## rpsQ, 30S ribosomal protein S17, Rhizobium favelukesii [W6RA46]

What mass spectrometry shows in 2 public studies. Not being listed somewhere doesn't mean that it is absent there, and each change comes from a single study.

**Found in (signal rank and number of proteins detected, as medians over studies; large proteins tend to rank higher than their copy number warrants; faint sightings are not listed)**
cultured cells; rank 17 of 3300 (1 study)

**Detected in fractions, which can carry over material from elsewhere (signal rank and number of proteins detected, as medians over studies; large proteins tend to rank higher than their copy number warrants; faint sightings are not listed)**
cultured cells, cytosol; rank 110 of 1800 (1 study)
cultured cells, membranes; rank 360 of 2800 (1 study)